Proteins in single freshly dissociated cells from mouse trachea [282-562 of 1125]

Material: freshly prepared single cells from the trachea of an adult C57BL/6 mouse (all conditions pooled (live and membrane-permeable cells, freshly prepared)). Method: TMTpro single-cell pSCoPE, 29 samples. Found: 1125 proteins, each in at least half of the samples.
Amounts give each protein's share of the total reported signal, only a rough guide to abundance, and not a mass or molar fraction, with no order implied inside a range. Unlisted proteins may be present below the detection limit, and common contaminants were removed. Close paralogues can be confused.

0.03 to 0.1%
Putative protein-lysine deacylase ABHD14B (Abhd14b)
Complex I assembly factor ACAD9, mitochondrial (Acad9)
Very long-chain specific acyl-CoA dehydrogenase, mitochondrial (Acadvl)
Actin-related protein 2 (Actr2)
Alpha-adducin (Add1)
Adenosylhomocysteinase (Ahcy)
Apoptosis-inducing factor 1, mitochondrial (Aifm1)
4-trimethylaminobutyraldehyde dehydrogenase (Aldh9a1)
Polyunsaturated fatty acid lipoxygenase ALOX15 (Alox15)
Annexin A11 (Anxa11)
Annexin A7 (Anxa7)
Annexin A8 (Anxa8)
Aldehyde oxidase 3 (Aox3)
Aquaporin-4 (Aqp4)
Coatomer subunit delta (Arcn1)
Rho GDP-dissociation inhibitor 1 (Arhgdia)
PRA1 family protein 3 (Arl6ip5)
Actin-related protein 2/3 complex subunit 1B (Arpc1b)
Actin-related protein 2/3 complex subunit 4 (Arpc4)
Bifunctional purine biosynthesis protein ATIC (Atic)
Atlastin-3 (Atl3)
Sarcoplasmic/endoplasmic reticulum calcium ATPase 2 (Atp2a2)
ATP synthase F(0) complex subunit e, mitochondrial (Atp5me)
ATP synthase F(0) complex subunit f, mitochondrial (Atp5mf)
ATP synthase F(0) complex subunit g, mitochondrial (Atp5mg)
ATP synthase peripheral stalk subunit F6, mitochondrial (Atp5pf)
ATP synthase peripheral stalk subunit OSCP, mitochondrial (Atp5po)
BAG family molecular chaperone regulator 3 (Bag3)
Branched-chain-amino-acid aminotransferase, mitochondrial (Bcat2)
Serine hydrolase BPHL (Bphl)
BPI fold-containing family A member 1 (Bpifa1)
Calpain-1 catalytic subunit (Capn1)
Caveolae-associated protein 2 (Cavin2)
Carbonyl reductase [NADPH] 1 (Cbr1)
T-complex protein 1 subunit gamma (Cct3)
T-complex protein 1 subunit zeta (Cct6a)
CDGSH iron-sulfur domain-containing protein 1 (Cisd1)
Cytoskeleton-associated protein 4 (Ckap4)
Creatine kinase B-type (Ckb)
Clathrin light chain A (Clta)
Collagen alpha-1(X) chain (Col10a1)
Collagen alpha-1(II) chain (Col2a1)
Coatomer subunit alpha (Copa)
Coatomer subunit beta' (Copb2)
Coronin-1C (Coro1c)
Cytochrome c oxidase subunit 6B1 (Cox6b1)
Mast cell carboxypeptidase A (Cpa3)
Ciliary rootlet coiled-coil protein 2 (Crocc2)
Cystatin-B (Cstb)
Dipeptidyl peptidase 1 (Ctsc)
Cytochrome b5 type B (Cyb5b)
Cytochrome c1, heme protein, mitochondrial (Cyc1)
Cytochrome P450 2S1 (Cyp2s1)
Acyl-CoA-binding protein (Dbi)
Putative hydrolase DDAH2 (Ddah2)
Dolichyl-diphosphooligosaccharide--protein glycosyltransferase 48 kDa subunit (Ddost)
2,4-dienoyl-CoA reductase [(3E)-enoyl-CoA-producing], mitochondrial (Decr1)
ATP-dependent RNA helicase A (Dhx9)
Dihydrolipoyl dehydrogenase, mitochondrial (Dld)
Dynamin-2 (Dnm2)
Dihydropyrimidinase-related protein 2 (Dpysl2)
Elongation factor 1-beta (Eef1b)
Elongation factor 1-delta (Eef1d)
EF-hand domain-containing protein D2 (Efhd2)
Eukaryotic translation initiation factor 1A, X-chromosomal (Eif1ax/Eif1a)
Eukaryotic translation initiation factor 5A-1 (Eif5a/Eif5a2)
Band 4.1-like protein 2 (Epb41l2)
Endoplasmic reticulum resident protein 29 (Erp29)
Electron transfer flavoprotein-ubiquinone oxidoreductase, mitochondrial (Etfdh)
Ferrochelatase, mitochondrial (Fech)
Fumarate hydratase, mitochondrial (Fh)
Ferritin light chain 1 (Ftl1)
Neutral alpha-glucosidase AB (Ganab)
Glyoxalase domain-containing protein 4 (Glod4)
Glutathione peroxidase 1 (Gpx1)
Glutathione S-transferase P 1 (Gstp1/Gstp2)
Hepatoma-derived growth factor (Hdgf)
Adenosine 5'-monophosphoramidase HINT1 (Hint1)
Heterogeneous nuclear ribonucleoprotein A1 (Hnrnpa1)
Heterogeneous nuclear ribonucleoprotein A3 (Hnrnpa3)
Heterogeneous nuclear ribonucleoprotein A/B (Hnrnpab)
Heterogeneous nuclear ribonucleoproteins C1/C2 (Hnrnpc)
Heterogeneous nuclear ribonucleoprotein L (Hnrnpl)
Heterogeneous nuclear ribonucleoprotein U-like protein 2 (Hnrnpul2)
GTPase HRas (Hras/Nras)
Integrin beta-1 (Itgb1)
Isovaleryl-CoA dehydrogenase, mitochondrial (Ivd)
Junction plakoglobin (Jup)
Far upstream element-binding protein 2 (Khsrp)
Importin subunit beta-1 (Kpnb1)
LIM domain and actin-binding protein 1 (Lima1)
Leucine-rich repeat-containing protein 59 (Lrrc59)
Lysozyme C-2 (Lyz2/Lyz1)
Myelin basic protein (Mbp)
Mast cell protease 4 (Mcpt4)
Methyl-CpG-binding protein 2 (Mecp2)
Melanotransferrin (Meltf)
Major vault protein (Mvp)
Myosin-11 (Myh11)
Nascent polypeptide-associated complex subunit alpha (Naca)
Nucleosome assembly protein 1-like 1 (Nap1l1)
ATP-dependent (S)-NAD(P)H-hydrate dehydratase (Naxd)
NADH dehydrogenase [ubiquinone] 1 alpha subcomplex subunit 9, mitochondrial (Ndufa9)
NADH dehydrogenase [ubiquinone] 1 beta subcomplex subunit 8, mitochondrial (Ndufb8)
NADH dehydrogenase [ubiquinone] 1 subunit C2 (Ndufc2)
NADH-ubiquinone oxidoreductase 75 kDa subunit, mitochondrial (Ndufs1)
NADH dehydrogenase [ubiquinone] iron-sulfur protein 3, mitochondrial (Ndufs3)
Protein Niban 2 (Niban2)
Nucleophosmin (Npm1)
5'(3')-deoxyribonucleotidase, cytosolic type (Nt5c)
Nucleobindin-2 (Nucb2)
Poly(rC)-binding protein 1 (Pcbp1)
Phosphoenolpyruvate carboxykinase [GTP], mitochondrial (Pck2)
Programmed cell death 6-interacting protein (Pdcd6ip)
Pyruvate dehydrogenase E1 component subunit alpha, somatic form, mitochondrial (Pdha1)
PDZ and LIM domain protein 1 (Pdlim1)
Phosphatidylethanolamine-binding protein 1 (Pebp1)
6-phosphogluconate dehydrogenase, decarboxylating (Pgd)
Prohibitin 1 (Phb1)
Prohibitin-2 (Phb2)
Protein POF1B (Pof1b)
Protein phosphatase 1 regulatory subunit 7 (Ppp1r7)
Peroxiredoxin-2 (Prdx2)
Glucosidase 2 subunit beta (Prkcsh)
Pre-mRNA-processing-splicing factor 8 (Prpf8)
26S proteasome regulatory subunit 7 (Psmc2)
Proteasome activator complex subunit 1 (Psme1)
Apoptosis-associated speck-like protein containing a CARD (Pycard)
Ras-related protein Rab-14 (Rab14)
Ras-related protein Rab-1A (Rab1a)
Ras-related protein Rab-5C (Rab5c)
Ras-related protein Rab-7a (Rab7a)
Small ribosomal subunit protein RACK1 (Rack1)
RNA-binding protein 8A (Rbm8a)
Retinol-binding protein 1 (Rbp1)
Transforming protein RhoA (Rhoa/Rhoc)
Large ribosomal subunit protein eL15 (Rpl15)
Large ribosomal subunit protein eL31 (Rpl31)
Large ribosomal subunit protein uL18 (Rpl5)
Large ribosomal subunit protein uL30 (Rpl7)
Large ribosomal subunit protein uL6 (Rpl9)
Dolichyl-diphosphooligosaccharide--protein glycosyltransferase subunit 1 (Rpn1)
Small ribosomal subunit protein eS12 (Rps12)
Small ribosomal subunit protein uS15 (Rps13)
Small ribosomal subunit protein uS11 (Rps14)
Small ribosomal subunit protein uS8 (Rps15a)
Small ribosomal subunit protein uS13 (Rps18)
Small ribosomal subunit protein uS10 (Rps20)
Small ribosomal subunit protein eS26 (Rps26)
Small ribosomal subunit protein eS28 (Rps28)
Small ribosomal subunit protein eS1 (Rps3a)
Small ribosomal subunit protein eS8 (Rps8)
Small ribosomal subunit protein uS4 (Rps9)
Small ribosomal subunit protein uS2 (Rpsa)
Protein S100-A1 (S100a1)
Protein S100-A16 (S100a16)
Succinate dehydrogenase [ubiquinone] iron-sulfur subunit, mitochondrial (Sdhb)
Septin-7 (Septin7)
Serpin B5 (Serpinb5)
Serpin B6 (Serpinb6)
Splicing factor, proline- and glutamine-rich (Sfpq)
Mitochondrial dicarboxylate carrier (Slc25a10)
ADP/ATP translocase 1 (Slc25a4)
Sorting nexin-2 (Snx2)
Sulfide:quinone oxidoreductase, mitochondrial (Sqor)
Serine/arginine-rich splicing factor 3 (Srsf3/Srsf7)
Translocon-associated protein subunit alpha (Ssr1)
Stress-induced-phosphoprotein 1 (Stip1)
Activated RNA polymerase II transcriptional coactivator p15 (Sub1)
Succinate--CoA ligase [ADP-forming] subunit beta, mitochondrial (Sucla2)
Succinate--CoA ligase [GDP-forming] subunit beta, mitochondrial (Suclg2)
Heterogeneous nuclear ribonucleoprotein Q (Syncrip)
Transmembrane protein 43 (Tmem43)
Lamina-associated polypeptide 2, isoforms beta/delta/epsilon/gamma (Tmpo)
Triosephosphate isomerase (Tpi1)
Tropomyosin beta chain (Tpm2)
Transcription intermediary factor 1-beta (Trim28)
Tubulin beta-2A chain (Tubb2a/Tubb2b)
Tubulin beta-5 chain (Tubb5)
Thioredoxin (Txn)
Ubiquitin-like modifier-activating enzyme 1 (Uba1)
Ubiquitin-conjugating enzyme E2 L3 (Ube2l3)
Ubiquitin-conjugating enzyme E2 variant 2 (Ube2v2/Ube2v1)
UTP--glucose-1-phosphate uridylyltransferase (Ugp2)
UDP-glucuronosyltransferase 1A6 (Ugt1a6/Ugt1a9/Ugt1a7/…)
Cytochrome b-c1 complex subunit Rieske, mitochondrial (Uqcrfs1)
Cytochrome b-c1 complex subunit 8 (Uqcrq)
Vesicle-associated membrane protein-associated protein A (Vapa)
Non-selective voltage-gated ion channel VDAC1 (Vdac1)
Non-selective voltage-gated ion channel VDAC3 (Vdac3)
von Willebrand factor A domain-containing protein 5A (Vwa5a)
WD repeat-containing protein 1 (Wdr1)
14-3-3 protein beta/alpha (Ywhab)
14-3-3 protein eta (Ywhah)
14-3-3 protein theta (Ywhaq)

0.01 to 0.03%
Short-chain specific acyl-CoA dehydrogenase, mitochondrial (Acads)
Acyl-coenzyme A synthetase ACSM1, mitochondrial (Acsm1)
Actin, alpha cardiac muscle 1 (Actc1/Actg2/Acta1/…)
Alpha-actinin-1 (Actn1)
Alpha-centractin (Actr1a)
S-adenosylhomocysteine hydrolase-like protein 1 (Ahcyl1/Ahcyl2)
AP-2 complex subunit beta (Ap2b1)
Adenylyl cyclase-associated protein 1 (Cap1)
Carbonyl reductase [NADPH] 3 (Cbr3)
T-complex protein 1 subunit theta (Cct8)
Cingulin (Cgn)
Chitinase-like protein 3 (Chil3)
Clathrin light chain B (Cltb)
Calponin-3 (Cnn3)
Collagen alpha-2(VI) chain (Col6a2)
Cartilage oligomeric matrix protein (Comp)
Cytochrome c oxidase subunit 5A, mitochondrial (Cox5a)
Catenin alpha-1 (Ctnna1)
Catenin beta-1 (Ctnnb1)
Lysosomal protective protein (Ctsa)
Aspartate--tRNA ligase, cytoplasmic (Dars1)
DAZ-associated protein 1 (Dazap1)
L-xylulose reductase (Dcxr)
Probable ATP-dependent RNA helicase DDX17 (Ddx17)
Dihydrolipoyllysine-residue acetyltransferase component of pyruvate dehydrogenase complex, mitochondrial (Dlat)
Scavenger receptor cysteine-rich domain-containing protein DMBT1 (Dmbt1)
Epiplakin (Eppk1)
Endoplasmic reticulum resident protein 44 (Erp44)
S-formylglutathione hydrolase (Esd)
Fatty acid synthase (Fasn)
Four and a half LIM domains protein 1 (Fhl1)
Peptidyl-prolyl cis-trans isomerase FKBP1A (Fkbp1a)
Glucose-6-phosphate 1-dehydrogenase X (G6pdx)
Guanine nucleotide-binding protein G(s) subunit alpha isoforms XLas (Gnas)
Glutathione reductase, mitochondrial (Gsr)
Beta-glucuronidase (Gusb)
High mobility group protein B2 (Hmgb2)
Heterogeneous nuclear ribonucleoprotein F (Hnrnpf)
(3R)-3-hydroxyacyl-CoA dehydrogenase (Hsd17b8)
Heat shock 70 kDa protein 4 (Hspa4)
Heat shock 70 kDa protein 4L (Hspa4l)
Interleukin enhancer-binding factor 3 (Ilf3)
BTB/POZ domain-containing protein KCTD12 (Kctd12)
Cytosol aminopeptidase (Lap3)
LIM and SH3 domain protein 1 (Lasp1)
Leukotriene A-4 hydrolase (Lta4h)
Microtubule-associated protein 4 (Map4)
Methylcrotonoyl-CoA carboxylase subunit alpha, mitochondrial (Mccc1)
Calcium uniporter protein, mitochondrial (Mcu)
Myelin protein P0 (Mpz)
Unconventional myosin-Ic (Myo1c)
Alpha-N-acetylgalactosaminidase (Naga)
NAD(P)H-hydrate epimerase (Naxe)
NADH dehydrogenase [ubiquinone] 1 alpha subcomplex subunit 10, mitochondrial (Ndufa10)
NADH dehydrogenase [ubiquinone] 1 beta subcomplex subunit 5, mitochondrial (Ndufb5)
Parkinson disease protein 7 homolog (Park7)
Pyridoxal kinase (Pdxk)
Phosphoglucomutase-1 (Pgm1)
Perilipin-3 (Plin3)
Plastin-3 (Pls3)
Serum paraoxonase/lactonase 3 (Pon3)
Serine/threonine-protein phosphatase PP1-alpha catalytic subunit (Ppp1ca)
Proteasome subunit alpha type-7 (Psma7)
Polypyrimidine tract-binding protein 1 (Ptbp1)
Transcriptional regulator protein Pur-beta (Purb)
Ras-related protein Rap-1b (Rap1b/Rap1a)
RNA binding motif protein, X-linked-like-1 (Rbmxl1/Rbmx)
Protein RCC2 (Rcc2)
Large ribosomal subunit protein eL18 (Rpl18)
Large ribosomal subunit protein eL8 (Rpl7a)
Small ribosomal subunit protein eS19 (Rps19)
Small ribosomal subunit protein eS21 (Rps21)
Deoxynucleoside triphosphate triphosphohydrolase SAMHD1 (Samhd1)
Sorting and assembly machinery component 50 homolog (Samm50)
Protein SEC13 homolog (Sec13)
14-3-3 protein sigma (Sfn)
Electrogenic aspartate/glutamate antiporter SLC25A12, mitochondrial (Slc25a12)
Small nuclear ribonucleoprotein-associated protein B (Snrpb/Snrpn)
Sorting nexin-6 (Snx6)
Serine/arginine-rich splicing factor 10 (Srsf10)
Dolichyl-diphosphooligosaccharide--protein glycosyltransferase subunit STT3A (Stt3a)
Tropomodulin-3 (Tmod3)
Protein disulfide-isomerase TMX3 (Tmx3)
Mitochondrial import receptor subunit TOM22 homolog (Tomm22)
Translationally-controlled tumor protein (Tpt1)
Ubiquitin carboxyl-terminal hydrolase 5 (Usp5)